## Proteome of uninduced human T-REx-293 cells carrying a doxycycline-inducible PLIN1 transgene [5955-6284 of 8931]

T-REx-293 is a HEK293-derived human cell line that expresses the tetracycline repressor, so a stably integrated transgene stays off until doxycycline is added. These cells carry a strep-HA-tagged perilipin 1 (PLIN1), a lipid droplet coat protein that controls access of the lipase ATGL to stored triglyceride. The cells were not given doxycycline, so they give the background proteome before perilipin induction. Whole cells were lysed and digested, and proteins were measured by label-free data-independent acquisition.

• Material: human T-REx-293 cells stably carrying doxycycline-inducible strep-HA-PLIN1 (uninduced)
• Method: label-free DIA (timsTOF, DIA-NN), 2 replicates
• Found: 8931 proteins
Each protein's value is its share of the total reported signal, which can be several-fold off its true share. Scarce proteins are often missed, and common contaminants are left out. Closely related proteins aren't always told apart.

| Symbol | Protein | Amount (ppm) |
| --- | --- | --- |
| ALG13 | UDP-N-acetylglucosamine transferase subunit ALG13 | 17 |
| OBI1 | ORC ubiquitin ligase 1 | 17 |
| TNIP1 | TNFAIP3-interacting protein 1 | 17 |
| SEZ6L2 | Seizure 6-like protein 2 | 17 |
| PYURF | Protein preY, mitochondrial | 17 |
| EGFR | Epidermal growth factor receptor | 17 |
| DNAJC6 | Auxilin | 17 |
| SHC1 | SHC-transforming protein 1 | 17 |
| SLC35A1 | CMP-sialic acid transporter | 17 |
| CLYBL | Citramalyl-CoA lyase, mitochondrial | 17 |
| BCAS3 | BCAS3 microtubule associated cell migration factor | 17 |
| RBM23 | Probable RNA-binding protein 23 | 17 |
| SC5D | Lathosterol oxidase | 17 |
| CHMP4C | Charged multivesicular body protein 4c | 17 |
| MTM1 | Myotubularin | 17 |
| FANCG | Fanconi anemia group G protein | 17 |
| KDM5C | Lysine-specific demethylase 5C | 17 |
| MARK1 | Serine/threonine-protein kinase MARK1 | 17 |
| DNAJC12 | DnaJ homolog subfamily C member 12 | 17 |
| MET | Hepatocyte growth factor receptor | 17 |
| PEX13 | Peroxisomal membrane protein PEX13 | 17 |
| CCDC167 | Coiled-coil domain-containing protein 167 | 17 |
| COMMD2 | COMM domain-containing protein 2 | 17 |
| PUSL1 | tRNA pseudouridine synthase-like 1 | 17 |
| LIG4 | DNA ligase 4 | 17 |
| RBPMS | RNA-binding protein with multiple splicing | 17 |
| PGM2L1 | Glucose 1,6-bisphosphate synthase | 17 |
| Q6ZSR9 | Uncharacterized protein FLJ45252 | 17 |
| SERGEF | Secretion-regulating guanine nucleotide exchange factor | 17 |
| BRAF | Serine/threonine-protein kinase B-raf | 17 |
| URGCP | Up-regulator of cell proliferation | 17 |
| MTG2 | Mitochondrial ribosome-associated GTPase 2 | 17 |
| LIPT2 | Octanoyl-[acyl-carrier-protein]:protein N-octanoyltransferase LIPT2, mitochondrial | 17 |
| SPA17 | Sperm surface protein Sp17 | 17 |
| ZNF324 | Zinc finger protein 324A | 17 |
| ACAP2 | Arf-GAP with coiled-coil, ANK repeat and PH domain-containing protein 2 | 17 |
| SLC9A6 | Sodium/hydrogen exchanger 6 | 17 |
| PPM1L | Protein phosphatase 1L | 17 |
| WDR83 | WD repeat domain-containing protein 83 | 17 |
| TMEM59 | Transmembrane protein 59 | 17 |
| OTUD3 | OTU domain-containing protein 3 | 17 |
| WDR73 | Integrator complex assembly factor WDR73 | 17 |
| CEP170B | Centrosomal protein of 170 kDa protein B | 17 |
| PLEKHH3 | Pleckstrin homology domain-containing family H member 3 | 17 |
| ZFYVE19 | Abscission/NoCut checkpoint regulator | 17 |
| RIPOR1 | Rho family-interacting cell polarization regulator 1 | 17 |
| TLE1 | Transducin-like enhancer protein 1 | 17 |
| CHD2 | Chromodomain-helicase-DNA-binding protein 2 | 17 |
| NAT14 | Probable N-acetyltransferase 14 | 17 |
| C18orf32 | UPF0729 protein C18orf32 | 17 |
| MAPKAP1 | Target of rapamycin complex 2 subunit MAPKAP1 | 17 |
| DYNC2LI1 | Cytoplasmic dynein 2 light intermediate chain 1 | 17 |
| ZKSCAN1 | Zinc finger protein with KRAB and SCAN domains 1 | 17 |
| WASHC3 | WASH complex subunit 3 | 17 |
| TLCD4 | TLC domain-containing protein 4 | 17 |
| CEP97 | Centrosomal protein of 97 kDa | 17 |
| MLLT11 | Protein AF1q | 17 |
| PNPLA2 | Patatin-like phospholipase domain-containing protein 2 | 17 |
| MTMR10 | Myotubularin-related protein 10 | 17 |
| CYBC1 | Cytochrome b-245 chaperone 1 | 17 |
| GSTCD | Glutathione S-transferase C-terminal domain-containing protein | 17 |
| PDK2 | [Pyruvate dehydrogenase (acetyl-transferring)] kinase isozyme 2, mitochondrial | 17 |
| SLC47A1 | Multidrug and toxin extrusion protein 1 | 17 |
| MARCHF6 | E3 ubiquitin-protein ligase MARCHF6 | 17 |
| EYA4 | Protein phosphatase EYA4 | 17 |
| KLHL12 | Kelch-like protein 12 | 17 |
| POMGNT1 | Protein O-linked-mannose beta-1,2-N-acetylglucosaminyltransferase 1 | 17 |
| NUDT10/NUDT11 | Diphosphoinositol polyphosphate phosphohydrolase 3-alpha | 17 |
| FAM120C | Constitutive coactivator of PPAR-gamma-like protein 2 | 17 |
| RABGAP1L | Rab GTPase-activating protein 1-like | 17 |
| TRIM5 | Tripartite motif-containing protein 5 | 17 |
| AAK1 | AP2-associated protein kinase 1 | 17 |
| PABIR2 | PABIR family member 2 | 17 |
| ICE2 | Little elongation complex subunit 2 | 17 |
| IQGAP3 | Ras GTPase-activating-like protein IQGAP3 | 17 |
| GEN1 | Flap endonuclease GEN homolog 1 | 17 |
| CBARP | Voltage-dependent calcium channel beta subunit-associated regulatory protein | 17 |
| CENPS | Centromere protein S | 17 |
| E2F4 | Transcription factor E2F4 | 17 |
| SCRN2 | Secernin-2 | 17 |
| RNF41 | E3 ubiquitin-protein ligase NRDP1 | 17 |
| TRIM4 | E3 ubiquitin-protein ligase TRIM4 | 17 |
| DOP1B | Protein DOP1B | 17 |
| NAV1 | Neuron navigator 1 | 17 |
| S100A4 | Protein S100-A4 | 17 |
| TOPORS | E3 ubiquitin-protein ligase Topors | 17 |
| CCDC28B | Coiled-coil domain-containing protein 28B | 17 |
| PATJ | InaD-like protein | 17 |
| ZNF275 | Zinc finger protein 275 | 17 |
| STAT5B | Signal transducer and activator of transcription 5B | 17 |
| DAPK3 | Death-associated protein kinase 3 | 17 |
| USP3 | Ubiquitin carboxyl-terminal hydrolase 3 | 17 |
| RNF220 | E3 ubiquitin-protein ligase RNF220 | 17 |
| INPP5E | Phosphatidylinositol polyphosphate 5-phosphatase type IV | 17 |
| SNX11 | Sorting nexin-11 | 17 |
| ACD | Adrenocortical dysplasia protein homolog | 17 |
| PLCB4 | 1-phosphatidylinositol 4,5-bisphosphate phosphodiesterase beta-4 | 17 |
| ARL5A | ADP-ribosylation factor-like protein 5A | 17 |
| ADIPOR1 | Adiponectin receptor protein 1 | 17 |
| CDC42EP4 | Cdc42 effector protein 4 | 17 |
| INTS5 | Integrator complex subunit 5 | 17 |
| FMN2 | Formin-2 | 17 |
| FBXW8 | F-box/WD repeat-containing protein 8 | 17 |
| SYP | Synaptophysin | 17 |
| CRMP1 | Dihydropyrimidinase-related protein 1 | 17 |
| MED31 | Mediator of RNA polymerase II transcription subunit 31 | 17 |
| FMNL3 | Formin-like protein 3 | 17 |
| ITGA1 | Integrin alpha-1 | 17 |
| SLC38A7 | Sodium-coupled neutral amino acid transporter 7 | 17 |
| MYL4 | Myosin light chain 4 | 17 |
| TMEM186 | Transmembrane protein 186 | 17 |
| KAT2B | Histone acetyltransferase KAT2B | 17 |
| ZNF507 | Zinc finger protein 507 | 17 |
| PAG1 | Phosphoprotein associated with glycosphingolipid-enriched microdomains 1 | 17 |
| TMEM68 | DGAT1/2-independent enzyme synthesizing storage lipids | 17 |
| ERICH1 | Glutamate-rich protein 1 | 17 |
| DENND11 | DENN domain-containing protein 11 | 17 |
| SUPT7L | STAGA complex 65 subunit gamma | 17 |
| KBTBD7 | Kelch repeat and BTB domain-containing protein 7 | 17 |
| CLSTN1 | Calsyntenin-1 | 17 |
| BCAR1 | Breast cancer anti-estrogen resistance protein 1 | 17 |
| PRELID3B | PRELI domain containing protein 3B | 17 |
| AKAP11 | A-kinase anchor protein 11 | 17 |
| SETMAR | Histone-lysine N-methyltransferase SETMAR | 17 |
| MAML1 | Mastermind-like protein 1 | 17 |
| ATP9A | Probable phospholipid-transporting ATPase IIA | 17 |
| RADX | RPA-related protein RADX | 17 |
| RABIF | Guanine nucleotide exchange factor MSS4 | 17 |
| HOOK2 | Protein Hook homolog 2 | 17 |
| ANKRD11 | Ankyrin repeat domain-containing protein 11 | 17 |
| MNX1 | Motor neuron and pancreas homeobox protein 1 | 17 |
| CDK5RAP2 | CDK5 regulatory subunit-associated protein 2 | 17 |
| ZYG11B | Protein zyg-11 homolog B | 17 |
| GSTA4 | Glutathione S-transferase A4 | 17 |
| ADCY6 | Adenylate cyclase type 6 | 17 |
| LATS1 | Serine/threonine-protein kinase LATS1 | 17 |
| CEBPA | CCAAT/enhancer-binding protein alpha | 17 |
| MOB3A | MOB kinase activator 3A | 17 |
| BPGM | Bisphosphoglycerate mutase | 17 |
| WDR54 | WD repeat-containing protein 54 | 17 |
| TMEM161A | Transmembrane protein 161A | 17 |
| KRT7 | Keratin, type II cytoskeletal 7 | 17 |
| LAMA2 | Laminin subunit alpha-2 | 17 |
| IP6K1 | Inositol hexakisphosphate kinase 1 | 17 |
| KEAP1 | Kelch-like ECH-associated protein 1 | 17 |
| WDTC1 | WD and tetratricopeptide repeats protein 1 | 17 |
| RLIM | E3 ubiquitin-protein ligase RLIM | 17 |
| ZBTB10 | Zinc finger and BTB domain-containing protein 10 | 17 |
| ACTR5 | Actin-related protein 5 | 17 |
| CCS | Copper chaperone for superoxide dismutase | 17 |
| SDHAF2 | Succinate dehydrogenase assembly factor 2, mitochondrial | 17 |
| KIF3B | Kinesin-like protein KIF3B | 17 |
| TMEM67 | Meckelin | 17 |
| ADAT3 | Probable inactive tRNA-specific adenosine deaminase-like protein 3 | 17 |
| NAPRT | Nicotinate phosphoribosyltransferase | 17 |
| RBSN | Rabenosyn-5 | 16 |
| PRXL2B | Prostamide/prostaglandin F synthase | 16 |
| MANEAL | Glycoprotein endo-alpha-1,2-mannosidase-like protein | 16 |
| LRIG3 | Leucine-rich repeats and immunoglobulin-like domains protein 3 | 16 |
| DAGLB | Diacylglycerol lipase-beta | 16 |
| AHNAK2 | Protein AHNAK2 | 16 |
| CPLX1 | Complexin-1 | 16 |
| RNF167 | E3 ubiquitin-protein ligase RNF167 | 16 |
| CCDC18 | Coiled-coil domain-containing protein 18 | 16 |
| ABHD16A | Phosphatidylserine lipase ABHD16A | 16 |
| PCGF5 | Polycomb group RING finger protein 5 | 16 |
| CYP2S1 | Cytochrome P450 2S1 | 16 |
| ZCCHC4 | rRNA N(6)-adenosine-methyltransferase ZCCHC4 | 16 |
| RNF181 | E3 ubiquitin-protein ligase RNF181 | 16 |
| POFUT2 | GDP-fucose protein O-fucosyltransferase 2 | 16 |
| LRRC8E | Volume-regulated anion channel subunit LRRC8E | 16 |
| KIF21B/KIF21A | Kinesin-like protein KIF21B | 16 |
| TIAM1 | Rho guanine nucleotide exchange factor TIAM1 | 16 |
| FIGNL1 | Fidgetin-like protein 1 | 16 |
| BRIP1 | Fanconi anemia group J protein | 16 |
| FBXO45 | F-box/SPRY domain-containing protein 1 | 16 |
| GALK2 | N-acetylgalactosamine kinase | 16 |
| RAB27A | Ras-related protein Rab-27A | 16 |
| GALNT14 | Polypeptide N-acetylgalactosaminyltransferase 14 | 16 |
| GEMIN7 | Gem-associated protein 7 | 16 |
| MRTFB | Myocardin-related transcription factor B | 16 |
| SLC25A32 | Solute carrier family 25 member 32 | 16 |
| PNPLA8 | Calcium-independent phospholipase A2-gamma | 16 |
| SQLE | Squalene monooxygenase | 16 |
| NRSN2 | Neurensin-2 | 16 |
| KCTD5 | BTB/POZ domain-containing protein KCTD5 | 16 |
| CHDH | Choline dehydrogenase, mitochondrial | 16 |
| RAB22A | Ras-related protein Rab-22A | 16 |
| RXRB | Retinoic acid receptor RXR-beta | 16 |
| RALBP1 | RalA-binding protein 1 | 16 |
| DYM | Dymeclin | 16 |
| DUSP11 | RNA/RNP complex-1-interacting phosphatase | 16 |
| TCHH | Trichohyalin | 16 |
| LSM10 | U7 snRNA-associated Sm-like protein LSm10 | 16 |
| CLDND1 | Claudin domain-containing protein 1 | 16 |
| ZFPL1 | Zinc finger protein-like 1 | 16 |
| FAM76A | Protein FAM76A | 16 |
| TSR2 | Pre-rRNA-processing protein TSR2 homolog | 16 |
| NPRL3 | GATOR1 complex protein NPRL3 | 16 |
| COBL | Protein cordon-bleu | 16 |
| IRF5 | Interferon regulatory factor 5 | 16 |
| C11orf54 | Ester hydrolase C11orf54 | 16 |
| CENPT | Centromere protein T | 16 |
| MICB | MHC class I polypeptide-related sequence B | 16 |
| MYO9B | Unconventional myosin-IXb | 16 |
| SH2B1 | SH2B adapter protein 1 | 16 |
| ORMDL3 | ORM1-like protein 3 | 16 |
| ARFGEF3 | Brefeldin A-inhibited guanine nucleotide-exchange protein 3 | 16 |
| BBS1 | BBSome complex member BBS1 | 16 |
| TBC1D7 | TBC1 domain family member 7 | 16 |
| RNF123 | E3 ubiquitin-protein ligase RNF123 | 16 |
| FEM1A | Protein fem-1 homolog A | 16 |
| SP3 | Transcription factor Sp3 | 16 |
| ADCK2 | Uncharacterized aarF domain-containing protein kinase 2 | 16 |
| SYNM | Synemin | 16 |
| PPP3CC | Serine/threonine-protein phosphatase 2B catalytic subunit gamma isoform | 16 |
| ZNF48 | Zinc finger protein 48 | 16 |
| C2orf69 | Mitochondrial protein C2orf69 | 16 |
| SPTBN5 | Spectrin beta chain, non-erythrocytic 5 | 16 |
| TANC2 | Protein TANC2 | 16 |
| CEP72 | Centrosomal protein of 72 kDa | 16 |
| AHR | Aryl hydrocarbon receptor | 16 |
| IVNS1ABP | Influenza virus NS1A-binding protein | 16 |
| DNTTIP1 | Deoxynucleotidyltransferase terminal-interacting protein 1 | 16 |
| CDR2 | Cerebellar degeneration-related protein 2 | 16 |
| MANBAL | Protein MANBAL | 16 |
| CRAT | Carnitine O-acetyltransferase | 16 |
| FBXO46 | F-box only protein 46 | 16 |
| RNF121 | E3 ubiquitin ligase RNF121 | 16 |
| CREB5 | Cyclic AMP-responsive element-binding protein 5 | 16 |
| RUSC1 | AP-4 complex accessory subunit RUSC1 | 16 |
| DENND4C | DENN domain-containing protein 4C | 16 |
| WDR47 | WD repeat-containing protein 47 | 16 |
| MAD2L1BP | MAD2L1-binding protein | 16 |
| TSC22D4 | TSC22 domain family protein 4 | 16 |
| USP20 | Ubiquitin carboxyl-terminal hydrolase 20 | 16 |
| TATDN3 | Deoxyribonuclease TATDN3 | 16 |
| SENP8 | Sentrin-specific protease 8 | 16 |
| FDX2 | Ferredoxin-2, mitochondrial | 16 |
| RUNX3 | Runt-related transcription factor 3 | 16 |
| DCAF15 | DDB1- and CUL4-associated factor 15 | 16 |
| UPRT | Uracil phosphoribosyltransferase homolog | 16 |
| TAF3 | Transcription initiation factor TFIID subunit 3 | 16 |
| BRD9 | Bromodomain-containing protein 9 | 16 |
| TNFRSF10D | Tumor necrosis factor receptor superfamily member 10D | 16 |
| CINP | Cyclin-dependent kinase 2-interacting protein | 16 |
| RAB27B | Ras-related protein Rab-27B | 16 |
| KIZ | Centrosomal protein kizuna | 16 |
| TGM2 | Protein-glutamine gamma-glutamyltransferase 2 | 16 |
| FAM177A1 | Protein FAM177A1 | 16 |
| RFWD3 | E3 ubiquitin-protein ligase RFWD3 | 16 |
| PSMC3IP | Homologous-pairing protein 2 homolog | 16 |
| SUMF1 | Formylglycine-generating enzyme | 16 |
| HEXIM2 | Protein HEXIM2 | 16 |
| BMP7 | Bone morphogenetic protein 7 | 16 |
| HERC4 | Probable E3 ubiquitin-protein ligase HERC4 | 16 |
| SEL1L2 | Protein sel-1 homolog 2 | 16 |
| PTOV1 | Prostate tumor-overexpressed gene 1 protein | 16 |
| SORBS1 | Sorbin and SH3 domain-containing protein 1 | 16 |
| TESC | Calcineurin B homologous protein 3 | 16 |
| RCCD1 | RCC1 domain-containing protein 1 | 16 |
| WDR35 | WD repeat-containing protein 35 | 16 |
| AMOTL1 | Angiomotin-like protein 1 | 16 |
| XYLB | Xylulose kinase | 16 |
| FUT8 | Alpha-(1,6)-fucosyltransferase | 16 |
| TMEM135 | Transmembrane protein 135 | 16 |
| TRNAU1AP | tRNA selenocysteine 1-associated protein 1 | 16 |
| ZBTB21 | Zinc finger and BTB domain-containing protein 21 | 16 |
| CLCN3 | H(+)/Cl(-) exchange transporter 3 | 16 |
| KDM1B | Lysine-specific histone demethylase 2 | 16 |
| SMYD2 | N-lysine methyltransferase SMYD2 | 16 |
| DXO | Decapping and exoribonuclease protein | 16 |
| MINK1 | Misshapen-like kinase 1 | 16 |
| PCSK6 | Proprotein convertase subtilisin/kexin type 6 | 16 |
| VPS37A | Vacuolar protein sorting-associated protein 37A | 16 |
| TUBGCP5 | Gamma-tubulin complex component 5 | 16 |
| FAAP24 | Fanconi anemia core complex-associated protein 24 | 16 |
| PHLDA3 | Pleckstrin homology-like domain family A member 3 | 16 |
| TRAPPC10 | Trafficking protein particle complex subunit 10 | 16 |
| ZNF706 | Zinc finger protein 706 | 16 |
| AFTPH | Aftiphilin | 16 |
| TMEM87A | Transmembrane protein 87A | 16 |
| GATA4 | Transcription factor GATA-4 | 16 |
| TRAPPC12 | Trafficking protein particle complex subunit 12 | 16 |
| CASKIN2 | Caskin-2 | 16 |
| ZNF277 | Zinc finger protein 277 | 16 |
| CRADD | Death domain-containing protein CRADD | 16 |
| R3HDM2 | R3H domain-containing protein 2 | 16 |
| SCAP | Sterol regulatory element-binding protein cleavage-activating protein | 16 |
| MBTPS1 | Membrane-bound transcription factor site-1 protease | 15 |
| DAPK1 | Death-associated protein kinase 1 | 15 |
| SLC12A4 | Solute carrier family 12 member 4 | 15 |
| ALKBH8 | tRNA (carboxymethyluridine(34)-5-O)-methyltransferase ALKBH8 | 15 |
| DOCK5 | Dedicator of cytokinesis protein 5 | 15 |
| TTLL4 | Tubulin monoglutamylase TTLL4 | 15 |
| CERS1 | Ceramide synthase 1 | 15 |
| SAP30 | Histone deacetylase complex subunit SAP30 | 15 |
| CIBAR1 | CBY1-interacting BAR domain-containing protein 1 | 15 |
| ELP4 | Elongator complex protein 4 | 15 |
| PARS2 | Probable proline--tRNA ligase, mitochondrial | 15 |
| PGAP4 | GPI-N-acetylgalactosamine transferase PGAP4 | 15 |
| KANSL2 | KAT8 regulatory NSL complex subunit 2 | 15 |
| CHPF2 | Chondroitin sulfate glucuronyltransferase | 15 |
| MED13 | Mediator of RNA polymerase II transcription subunit 13 | 15 |
| SMYD3 | Histone-lysine N-methyltransferase SMYD3 | 15 |
| KIF13B | Kinesin-like protein KIF13B | 15 |
| ZNF483 | Zinc finger protein 483 | 15 |
| MTFMT | Methionyl-tRNA formyltransferase, mitochondrial | 15 |
| C1GALT1C1 | C1GALT1-specific chaperone 1 | 15 |
| ESCO2 | N-acetyltransferase ESCO2 | 15 |
| LAMA4 | Laminin subunit alpha-4 | 15 |
| TIMM8A | Mitochondrial import inner membrane translocase subunit Tim8 A | 15 |
| C18orf21 | UPF0711 protein C18orf21 | 15 |
| UBE2E2 | Ubiquitin-conjugating enzyme E2 E2 | 15 |
| TENT4A | Terminal nucleotidyltransferase 4A | 15 |
| TMEM131 | Transmembrane protein 131 | 15 |
| ANKH | Mineralization regulator ANKH | 15 |
| EPC1 | Enhancer of polycomb homolog 1 | 15 |
| STIM2 | Stromal interaction molecule 2 | 15 |
| HOXC11 | Homeobox protein Hox-C11 | 15 |
| IMPACT | Protein IMPACT | 15 |
| HOXD13 | Homeobox protein Hox-D13 | 15 |
| ZNF330 | Zinc finger protein 330 | 15 |
| CCPG1 | Cell cycle progression protein 1 | 15 |
| GOLGA6L22 | Golgin subfamily A member 6-like protein 22 | 15 |
| CNTNAP1 | Contactin-associated protein 1 | 15 |
| PDP2 | [Pyruvate dehydrogenase [acetyl-transferring]]-phosphatase 2, mitochondrial | 15 |
| CREBBP | CREB-binding protein | 15 |
| LPCAT4 | Lysophospholipid acyltransferase LPCAT4 | 15 |
| TRAPPC9 | Trafficking protein particle complex subunit 9 | 15 |